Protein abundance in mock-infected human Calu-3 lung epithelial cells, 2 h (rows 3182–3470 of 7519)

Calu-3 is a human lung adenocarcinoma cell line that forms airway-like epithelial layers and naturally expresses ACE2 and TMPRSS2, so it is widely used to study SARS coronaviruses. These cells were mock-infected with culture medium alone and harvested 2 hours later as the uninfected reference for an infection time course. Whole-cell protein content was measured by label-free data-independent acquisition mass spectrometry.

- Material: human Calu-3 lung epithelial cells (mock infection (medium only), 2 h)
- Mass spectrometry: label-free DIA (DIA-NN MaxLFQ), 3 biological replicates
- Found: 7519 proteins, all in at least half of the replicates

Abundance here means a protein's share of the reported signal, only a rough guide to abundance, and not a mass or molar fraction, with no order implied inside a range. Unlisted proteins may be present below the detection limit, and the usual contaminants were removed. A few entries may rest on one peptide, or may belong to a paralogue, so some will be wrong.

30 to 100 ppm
gene	protein_name
AASDHPPT	L-aminoadipate-semialdehyde dehydrogenase-phosphopantetheinyl transferase
AATF	Protein AATF
ABCB7	Iron-sulfur clusters transporter ABCB7, mitochondrial
ABCC1	Multidrug resistance-associated protein 1
ABLIM1	Actin-binding LIM protein 1
ABLIM3	Actin-binding LIM protein 3
ACAD11	Acyl-CoA dehydrogenase family member 11
ACADS	Short-chain specific acyl-CoA dehydrogenase, mitochondrial
ACADSB	Short/branched chain specific acyl-CoA dehydrogenase, mitochondrial
ACBD5	Acyl-CoA-binding domain-containing protein 5
ACOT1	Acyl-coenzyme A thioesterase 1
ACSM4	Acyl-coenzyme A synthetase ACSM4, mitochondrial
AIFM2	Ferroptosis suppressor protein 1
AK6	Adenylate kinase isoenzyme 6
AKAP8L	A-kinase anchor protein 8-like
ALDH16A1	Aldehyde dehydrogenase family 16 member A1
ALOX5	Polyunsaturated fatty acid 5-lipoxygenase
ANKZF1	tRNA endonuclease ANKZF1
APLP2	Amyloid beta precursor like protein 2
APOOL	MICOS complex subunit MIC27
ARAF	Serine/threonine-protein kinase A-Raf
ARHGEF16	Rho guanine nucleotide exchange factor 16
ASH2L	Set1/Ash2 histone methyltransferase complex subunit ASH2
ASPSCR1	Tether containing UBX domain for GLUT4
ATG16L1	Autophagy-related protein 16-1
BABAM1	BRISC and BRCA1-A complex member 1
BMS1	Ribosome biogenesis protein BMS1 homolog
BRAT1	Integrator complex assembly factor BRAT1
BRD2	Bromodomain-containing protein 2
BUD23	18S rRNA (guanine-N(7))-methyltransferase
C1D	Nuclear nucleic acid-binding protein C1D
CARM1	Histone-arginine methyltransferase CARM1
CBLIF	Cobalamin binding intrinsic factor
CBR4	3-oxoacyl-[acyl-carrier-protein] reductase
CCDC25	Coiled-coil domain-containing protein 25
CD81	CD81 antigen
CDC42BPB	Serine/threonine-protein kinase MRCK beta
CDK4	Cyclin-dependent kinase 4
CDK5	Cyclin-dependent kinase 5
CEACAM7	Cell adhesion molecule CEACAM7
CEMIP2	Cell surface hyaluronidase CEMIP2
CEP170	Centrosomal protein of 170 kDa
CERS6	Ceramide synthase 6
CHMP7	Charged multivesicular body protein 7
CIAO1	Probable cytosolic iron-sulfur protein assembly protein CIAO1
CLASP1	CLIP-associating protein 1
CLIP4	CAP-Gly domain-containing linker protein 4
CNBP	CCHC-type zinc finger nucleic acid binding protein
CNOT9	CCR4-NOT transcription complex subunit 9
COA6	Cytochrome c oxidase assembly factor 6 homolog
COBLL1	Cordon-bleu protein-like 1
COG1	Conserved oligomeric Golgi complex subunit 1
COG2	Conserved oligomeric Golgi complex subunit 2
COG3	Conserved oligomeric Golgi complex subunit 3
COPG2	Coatomer subunit gamma-2
COPS7A	COP9 signalosome complex subunit 7a
COQ3	Ubiquinone biosynthesis O-methyltransferase, mitochondrial
COQ8B	Atypical kinase COQ8B, mitochondrial
CSN3	Kappa-casein
CSNK1D	Casein kinase I isoform delta
CUL5	Cullin-5
CYFIP2	Cytoplasmic FMR1-interacting protein 2
DBT	Lipoamide acyltransferase component of branched-chain alpha-keto acid dehydrogenase complex, mitochondrial
DCAF13	DDB1- and CUL4-associated factor 13
DCAF7	DDB1- and CUL4-associated factor 7
DCAF8	DDB1- and CUL4-associated factor 8
DHODH	Dihydroorotate dehydrogenase (quinone), mitochondrial
DHRS3	Short-chain dehydrogenase/reductase 3
DHTKD1	2-oxoadipate dehydrogenase complex component E1
DIMT1	Dimethyladenosine transferase
DIS3	Exosome complex exonuclease RRP44
DNAJB12	DnaJ homolog subfamily B member 12
DNAJC1	DnaJ homolog subfamily C member 1
DOCK5	Dedicator of cytokinesis protein 5
DSC2	Desmocollin-2
DTX3L	E3 ubiquitin-protein ligase DTX3L
EIPR1	EARP and GARP complex-interacting protein 1
ELAC2	Zinc phosphodiesterase ELAC protein 2
ELMO3	Engulfment and cell motility protein 3
ELMOD2	ELMO domain-containing protein 2
ELP3	Elongator complex protein 3
ELP4	Elongator complex protein 4
EPS15L1	Epidermal growth factor receptor substrate 15-like 1
ERAL1	GTPase Era, mitochondrial
ERCC2	General transcription and DNA repair factor IIH helicase subunit XPD
ESRP2	Epithelial splicing regulatory protein 2
EXOC1	Exocyst complex component 1
EXOC2	Exocyst complex component 2
EXOC5	Exocyst complex component 5
EXOC6	Exocyst complex component 6
EXOC7	Exocyst complex component 7
FAM114A1	Protein NOXP20
FAM83G	Protein FAM83G
FAM91A1	Protein FAM91A1
FAM98A	Protein FAM98A
FAM98C	Protein FAM98C
FAT1	Protocadherin Fat 1
FGF2	Fibroblast growth factor 2
FRRS1	Ferric-chelate reductase 1
FSIP2	Fibrous sheath-interacting protein 2
FUT8	Alpha-(1,6)-fucosyltransferase
GAPVD1	GTPase-activating protein and VPS9 domain-containing protein 1
GATB	Glutamyl-tRNA(Gln) amidotransferase subunit B, mitochondrial
GATD1	Glutamine amidotransferase-like class 1 domain-containing protein 1
GBF1	Golgi-specific brefeldin A-resistance guanine nucleotide exchange factor 1
GCC1	GRIP and coiled-coil domain-containing protein 1
GDF15	Growth/differentiation factor 15
GMNN	Geminin
GNB2	Guanine nucleotide-binding protein G(I)/G(S)/G(T) subunit beta-2
GNL2	Nucleolar GTP-binding protein 2
GNPAT	Dihydroxyacetone phosphate acyltransferase
GOLGA5	Golgin subfamily A member 5
GPATCH1	G patch domain-containing protein 1
GPD1L	Glycerol-3-phosphate dehydrogenase 1-like protein
GPRC5B	G-protein coupled receptor family C group 5 member B
GRHL2	Grainyhead-like protein 2 homolog
GSK3A	Glycogen synthase kinase-3 alpha
GSKIP	GSK3B-interacting protein
GSTT1	Glutathione S-transferase theta-1
GTF2F1	General transcription factor IIF subunit 1
GTF3C1	General transcription factor 3C polypeptide 1
GUK1	Guanylate kinase
H1-1	Histone H1.1
HPDL	4-hydroxyphenylpyruvate dioxygenase-like protein
HSD17B2	17-beta-hydroxysteroid dehydrogenase type 2
HSPG2	Basement membrane-specific heparan sulfate proteoglycan core protein
HYI	Putative hydroxypyruvate isomerase
IAH1	Isoamyl acetate-hydrolyzing esterase 1 homolog
IBA57	Iron-sulfur cluster assembly factor IBA57, mitochondrial
IFIT1	Antiviral innate immune response effector IFIT1
IGF2BP1	Insulin-like growth factor 2 mRNA-binding protein 1
INPP1	Inositol polyphosphate 1-phosphatase
IPO11	Importin-11
ITGB5	Integrin beta-5
ITGB6	Integrin beta-6
ITGB8	Integrin beta-8
ITPK1	Inositol-tetrakisphosphate 1-kinase
KCMF1	E3 ubiquitin-protein ligase KCMF1
KDELR1	ER lumen protein-retaining receptor 1
KIAA0319L	Dyslexia-associated protein KIAA0319-like protein
KIAA1217	Sickle tail protein homolog
KIF2C	Kinesin-like protein KIF2C
KPNA1	Importin subunit alpha-5
LACTB	Serine beta-lactamase-like protein LACTB, mitochondrial
LANCL2	LanC-like protein 2
LARP4	La-related protein 4
LAS1L	Ribosomal biogenesis protein LAS1L
LIMCH1	LIM and calponin homology domains-containing protein 1
LRRC20	Leucine-rich repeat-containing protein 20
LSM14B	Protein LSM14 homolog B
LUM	Lumican
LY75	Lymphocyte antigen 75
MACC1	Metastasis-associated in colon cancer protein 1
MAP1S	Microtubule-associated protein 1S
MCAT	Malonyl-CoA-acyl carrier protein transacylase, mitochondrial
MDC1	Mediator of DNA damage checkpoint protein 1
MDN1	Midasin
MED1	Mediator of RNA polymerase II transcription subunit 1
MFAP1	Microfibrillar-associated protein 1
MKKS	Alternative protein MKKS
MOCS3	Adenylyltransferase and sulfurtransferase MOCS3
MOSPD2	Motile sperm domain-containing protein 2
MPRIP	Myosin phosphatase Rho-interacting protein
MRM1	rRNA methyltransferase 1, mitochondrial
MRPL42	Large ribosomal subunit protein mL42
MRPS21	Small ribosomal subunit protein bS21m
MSTO1	Protein misato homolog 1
MUC5AC	Mucin-5AC
NDUFS5	NADH dehydrogenase [ubiquinone] iron-sulfur protein 5
NIP7	60S ribosome subunit biogenesis protein NIP7 homolog
NMRAL1	NmrA-like family domain-containing protein 1
NOA1	Nitric oxide-associated protein 1
NOC4L	Nucleolar complex protein 4 homolog
NOL11	Nucleolar protein 11
NOL6	Nucleolar protein 6
NR2F2	COUP transcription factor 2
NRAS	GTPase NRas
NRM	Nurim
NUDT8	Mitochondrial coenzyme A diphosphatase NUDT8
NUP188	Nucleoporin NUP188
OAS2	2'-5'-oligoadenylate synthase 2
ODR4	Protein odr-4 homolog
PARP9	Protein mono-ADP-ribosyltransferase PARP9
PDP1	[Pyruvate dehydrogenase [acetyl-transferring]]-phosphatase 1, mitochondrial
PDPR	Pyruvate dehydrogenase phosphatase regulatory subunit, mitochondrial
PGGT1B	Geranylgeranyl transferase type-1 subunit beta
PHF14	PHD finger protein 14
PHKA2	Phosphorylase b kinase regulatory subunit alpha, liver isoform
PIK3R4	Phosphoinositide 3-kinase regulatory subunit 4
PITPNA	Phosphatidylinositol transfer protein alpha isoform
PLAU	Urokinase-type plasminogen activator
PMEPA1	Protein TMEPAI
PNPLA2	Patatin-like phospholipase domain-containing protein 2
PPFIA1	Liprin-alpha-1
PPM1A	Protein phosphatase 1A
PPM1H	Protein phosphatase 1H
PPP2R5A	Serine/threonine-protein phosphatase 2A 56 kDa regulatory subunit alpha isoform
PPP2R5C	Serine/threonine-protein phosphatase 2A 56 kDa regulatory subunit gamma isoform
PPP3R1	Calcineurin subunit B type 1
PPP4R2	Serine/threonine-protein phosphatase 4 regulatory subunit 2
PRKD2	Serine/threonine-protein kinase D2
PSMG2	Proteasome assembly chaperone 2
PTK7	Inactive tyrosine-protein kinase 7
PTP4A1	Protein tyrosine phosphatase type IVA 1
PUM1	Pumilio homolog 1
PWP1	Periodic tryptophan protein 1 homolog
RAB32	Ras-related protein Rab-32
RAI14	Ankycorbin
RAP1GDS1	Rap1 GTPase-GDP dissociation stimulator 1
RAP2C	Ras-related protein Rap-2c
RBM15	RNA-binding protein 15
RBM28	RNA-binding protein 28
RBM7	RNA-binding protein 7
RELCH	RAB11-binding protein RELCH
RHOB	Rho-related GTP-binding protein RhoB
RMDN1	Regulator of microtubule dynamics protein 1
RPAP3	RNA polymerase II-associated protein 3
RPL22L1	Ribosomal protein eL22-like
RRP1B	Ribosomal RNA processing protein 1 homolog B
RRP7A	Ribosomal RNA-processing protein 7 homolog A
RUFY1	RUN and FYVE domain-containing protein 1
SCAF4	SR-related and CTD-associated factor 4
SCARB1	Scavenger receptor class B member 1
SCLY	Selenocysteine lyase
SCYL1	N-terminal kinase-like protein
SEC11C	Signal peptidase complex catalytic subunit SEC11C
SEH1L	Nucleoporin SEH1
SERINC1	Serine incorporator 1
SF3B5	Splicing factor 3B subunit 5
SIRT5	NAD-dependent protein deacylase sirtuin-5, mitochondrial
SLC17A5	Sialin
SLC20A2	Sodium-dependent phosphate transporter 2
SLX9	Ribosome biogenesis protein SLX9 homolog
SMARCD2	SWI/SNF-related matrix-associated actin-dependent regulator of chromatin subfamily D member 2
SMCHD1	Structural maintenance of chromosomes flexible hinge domain-containing protein 1
SMNDC1	Survival of motor neuron-related-splicing factor 30
SNX33	Sorting nexin-33
SORBS3	Vinexin
SRP19	Signal recognition particle 19 kDa protein
SRPK2	SRSF protein kinase 2
STAM	Signal transducing adapter molecule 1
STBD1	Starch-binding domain-containing protein 1
STRIP1	Striatin-interacting protein 1
STX5	Syntaxin-5
SUZ12	Polycomb protein SUZ12
SYS1	Protein SYS1 homolog
TBC1D5	TBC1 domain family member 5
TBCE	Tubulin-specific chaperone E
TCEAL4	Transcription elongation factor A protein-like 4
TFB2M	Dimethyladenosine transferase 2, mitochondrial
THOC1	THO complex subunit 1
THOC3	THO complex subunit 3
THOC5	THO complex subunit 5
TIMM21	Mitochondrial import inner membrane translocase subunit Tim21
TIMP2	Metalloproteinase inhibitor 2
TMC5	Transmembrane channel-like protein 5
TMED1	Transmembrane emp24 domain-containing protein 1
TMED7	Transmembrane emp24 domain-containing protein 7
TMEM160	Transmembrane protein 160
TMEM35B	Transmembrane protein 35B
TMEM70	Transmembrane protein 70, mitochondrial
TNFRSF10B	Tumor necrosis factor receptor superfamily member 10B
TP53I3	Quinone oxidoreductase PIG3
TPMT	Thiopurine S-methyltransferase
TRAPPC5	Trafficking protein particle complex subunit 5
TRIP13	Pachytene checkpoint protein 2 homolog
TTC4	Tetratricopeptide repeat protein 4
TUBB4A	Tubulin beta-4A chain
TUBG1	Tubulin gamma-1 chain
TVP23C	Golgi apparatus membrane protein TVP23 homolog C
TXNDC9	Thioredoxin domain-containing protein 9
TXNL4A	Thioredoxin-like protein 4A
UBE2B	Ubiquitin-conjugating enzyme E2 B
UBE3C	Ubiquitin-protein ligase E3C
UBL4A	Ubiquitin-like protein 4A
UFSP2	Ufm1-specific protease 2
UQCC1	Ubiquinol-cytochrome c reductase complex assembly factor 1
USP47	Ubiquitin carboxyl-terminal hydrolase 47
UTP15	U3 small nucleolar RNA-associated protein 15 homolog
UTP6	U3 small nucleolar RNA-associated protein 6 homolog
VAC14	Protein VAC14 homolog
VPS52	Vacuolar protein sorting-associated protein 52 homolog
WDR13	WD repeat-containing protein 13
WDR26	WD repeat-containing protein 26
WDR75	WD repeat-containing protein 75
YME1L1	ATP-dependent zinc metalloprotease YME1L1
ZC3H4	Zinc finger CCCH domain-containing protein 4
ZC3H7B	Zinc finger CCCH domain-containing protein 7B
ZNHIT6	Box C/D snoRNA protein 1